# I79_004539 (Histone H3), Cricetulus griseus

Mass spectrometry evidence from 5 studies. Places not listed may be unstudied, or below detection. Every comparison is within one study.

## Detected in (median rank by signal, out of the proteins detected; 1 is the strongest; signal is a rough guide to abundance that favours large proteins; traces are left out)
CHO-K1GS cells — no. 45 of 4700 (1 study)
CHO-K1 cells — no. 1100 of 4400 (3 studies, 110 to 2000)

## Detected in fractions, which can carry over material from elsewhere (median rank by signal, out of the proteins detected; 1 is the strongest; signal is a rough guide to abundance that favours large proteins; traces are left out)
CHO cells, subcellular fractions pooled — no. 82 of 4600 (1 study)
CHO cells, culture medium — no. 91 of 1400 (1 study)